# Drosophila melanogaster Dmel\CG2540, Gamma-glutamylcyclotransferase [Q9VYK7]

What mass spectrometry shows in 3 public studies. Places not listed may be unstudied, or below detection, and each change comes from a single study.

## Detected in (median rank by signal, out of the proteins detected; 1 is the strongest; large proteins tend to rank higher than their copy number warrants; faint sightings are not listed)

  testis | rank 3500 of 5700 (1 study)

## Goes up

  whole third instar Drosophila melanogaster larvae | heterozygous dilp1 mutation vs mtDNA mutator alone | 1.7× (n=4)

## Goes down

  dissected guts of adult female Drosophila melanogaster | P. entomophila infection (16 h) vs uninfected | 1.7× (n=5)